# Ptp4a3 – Protein tyrosine phosphatase type IVA 3, Mus musculus

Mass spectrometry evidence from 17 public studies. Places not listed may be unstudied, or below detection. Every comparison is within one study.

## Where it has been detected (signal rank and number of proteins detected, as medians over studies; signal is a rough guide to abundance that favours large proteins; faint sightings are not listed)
  cerebral cortex — #4000 of 7200 (3 studies, 3900 to 5400)
  cardiomyocytes — #3500 of 5500 (1 study)
  retina — #4200 of 6700 (4 studies, 3600 to 5300)
  B cells — #4400 of 7200 (2 studies, 4300 to 4600)
  primary neurons — #5100 of 9200 (1 study)
  striatum — #6000 of 8800 (1 study)
  brain — #6600 of 9900 (1 study)

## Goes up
  pancreas of mice | cerulein-induced acute pancreatitis vs sham | 1.7x (n=6)

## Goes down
  splenic B cells from Cd23-cre mice activated for 24 h on CD40L-expressing feeder cells with IL-4 | Eif4a1 knockout vs wild type | 790x (n=3)
  primary B cells from mouse lymph nodes, activated in culture | LPS + IL-4 stimulation vs naive | 4.1x (n=3)
  primary B cells from mouse lymph nodes | activated vs naive | 1.8x (n=3)
  CD19+ B cells sorted from lymph nodes of adult C57BL/6 mice | LPS and IL-4 (24 h) vs naive | 2.2x (n=3)
  B cells purified from lymph nodes of adult C57BL/6 mice | anti-IgM (40 h) vs naive | 4.3x (n=3)
  B cells purified from lymph nodes of adult C57BL/6 mice | anti-IgM + anti-CD40 (40 h) vs naive | 2.7x (n=3)
  B cells purified from lymph nodes of adult C57BL/6 mice | anti-IgM + anti-CD40 + IL-4 (40 h) vs naive | 3.3x (n=3)
  B cells purified from lymph nodes of adult C57BL/6 mice | anti-IgM + IL-4 (40 h) vs naive | 1.8x (n=3)
  Lin-negative leukemia stem cells sorted from spleens of leukemic mice | Slc6a6 (TauT) knockout vs wild type | 1.6x (n=5)
  CD11b-positive microglia isolated from cerebrum of mice | APP NL-G-F knock-in vs wild type, 12 months old | 3x (n=3)
  splenic B cells from adult C57BL/6J mice | fluvastatin pre-treatment vs none, both LPS + IL-4 in cholesterol-free medium | 3.1x (n=4)